Metabolites measured in human plasma from healthy volunteers after a week of placebo

Blood plasma was collected from healthy, non-obese adult volunteers at the end of a seven-day placebo phase of a crossover trial that also tested the anti-inflammatory drugs naproxen and celecoxib. Samples were taken just before the morning dose. Polar metabolites were extracted and measured with a targeted triple-quadrupole method that monitors a predefined panel of amino acids, nucleotides, acylcarnitines, lysophosphatidylcholines and related small molecules.

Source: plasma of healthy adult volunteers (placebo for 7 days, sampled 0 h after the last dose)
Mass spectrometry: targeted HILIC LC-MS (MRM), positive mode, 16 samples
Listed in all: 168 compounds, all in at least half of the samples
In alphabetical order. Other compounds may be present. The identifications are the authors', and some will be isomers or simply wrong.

1,5-Anhydroglucitol
1-Methylnicotinamide
2'-Deoxyuridine
2-Oxovaleric acid
3-Hydroxyisovaleric acid
4-Guanidinobutyric acid
4-Hydroxyhippuric acid
4-Pyridoxic acid
5'-Methylthioadenosine
5-Aminolevulinic acid
5-Hydroxyindoleacetic acid
6-Phosphogluconic acid
Acetoacetic acid
Acetylcholine
Acetylglycine or Guanidoacetic acid
Acetylornithine
Acetylserine
Adenine
Adenosine
ADP
Agmatine
Alanine
Arginine
Argininosuccinic acid
Asparagine
Aspartic acid
ATP
Betaine
Biotin
CAR 10:0
CAR 10:1
CAR 10:1;O
CAR 10:2
CAR 12:0
CAR 12:0;O
CAR 12:1
CAR 12:1;O
CAR 14:0
CAR 14:0;O
CAR 14:1
CAR 14:1;O
CAR 16:0
CAR 16:0;OH
CAR 16:1
CAR 16:1;O
CAR 18:0;O
CAR 18:1
CAR 18:1;O
CAR 18:2
CAR 18:2;O
CAR 20:0
CAR 20:4
CAR 22:6
CAR 2:0
CAR 3:0
CAR 4:0
CAR 4:0;O
CAR 5:0
CAR 5:1
CAR 6:0
CAR 7:0
CAR 8:0
CAR 8:1
Carbamoylaspartic acid
Carnitine
Choline
cis-Aconitic acid
Citrulline
Cortisol
Creatine
Creatinine
Cysteine
Cystine
Cytidine
dAMP
dCMP
Deoxyinosine
dGMP
Dimethylarginine
Dimethylglycine or 2-Aminobutyric acid
DOPA
dUMP
Ethanolamine
GABA
Glutamic acid
Glutamine
Glutathione
Glycerol
Glycerophosphocholine
Glycine
GMP
Guanidoacetic acid
Guanosine
Histidine
Homocysteine
Hydroxyproline
Hypoxanthine
Imidazoleacetic acid
IMP
Indole-3-carboxylic acid
Indole-3-propionic acid
Inosine
Kynurenic acid
Kynurenine
Leucine or Isoleucine
Lipoamide
LPC 14:0
LPC 16:0
LPC 16:1
LPC 17:0
LPC 18:0
LPC 18:1
LPC 18:2
LPC 18:3
LPC 18:4
LPC 20:1
LPC 20:3
LPC 20:4
LPC 20:5
LPC 22:2
LPC 22:6
LPC 24:0
LPC 26:0
LPC 28:1
Lysine
Melatonin
Methionine
Methionine sulfoxide
Methyladenosine
Methylguanosine
Methylhistidine
N-Acetylaspartic acid
N-Acetylputrescine
N2-Acetyllysine
NADP+
Nicotinamide
Nicotinamide riboside
Nicotinamide ribotide
Norepinephrine
Ornithine
Paraxanthine
Phenylacetylglycine
Phenylalanine
Phosphocholine
Proline
Riboflavin
Sarcosine
Serine
Spermine
Succinylcarnitine or 3-Hydroxyisovalerylcarnitine
Taurine
Tetrahydrobiopterin
Tetrahydrofolic acid
Threonine
Thymidine
Thymine
Trimethylamine
Trimethylamine N-oxide
Tryptophan
Tyrosine
UDP
UMP
Uracil
Urea
Ureidopropionic acid
Uridine
Valine
Xanthosine

The panel spans a series of acylcarnitines from acetylcarnitine (CAR 2:0) to long-chain species, as well as many lysophosphatidylcholines, which are abundant lipid carriers in plasma. Because this is a targeted panel, the list shows which predefined metabolites were quantified, not an unbiased survey of plasma.